# Amino acids in mouse pancreatic tumor interstitial fluid after myeloid-specific Arg1 deletion

Pancreatic ductal adenocarcinoma cells were implanted into the pancreas of mice lacking arginase-1 in myeloid cells (LysM-Cre; Arg1 floxed) or of floxed littermates without Cre. At end stage, interstitial fluid was spun out of the tumors and its amino acids were measured by targeted LC-MS. Arginase-1 converts arginine to ornithine and urea, and myeloid cells that express it are thought to drain arginine from the tumor microenvironment.

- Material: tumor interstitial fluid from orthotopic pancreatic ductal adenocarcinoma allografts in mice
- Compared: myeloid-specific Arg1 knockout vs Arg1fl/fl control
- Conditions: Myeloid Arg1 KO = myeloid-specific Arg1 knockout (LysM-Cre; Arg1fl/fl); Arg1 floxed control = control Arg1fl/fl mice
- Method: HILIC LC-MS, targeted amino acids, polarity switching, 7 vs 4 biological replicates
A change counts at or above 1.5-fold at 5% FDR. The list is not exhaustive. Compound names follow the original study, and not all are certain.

Of 16 compounds tested, 1 was higher and none lower in “Myeloid Arg1 KO” than in “Arg1 floxed control”.

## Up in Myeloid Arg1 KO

| Name | Factor | Consistent replicates | q |
| --- | --- | --- | --- |
| Arginine | 16× | 7/7 | 0.01 |

Arginine is higher in tumors whose myeloid cells lack arginase-1. This supports myeloid arginase as a main cause of the low arginine in pancreatic tumor fluid. One control tumor already had fairly high arginine.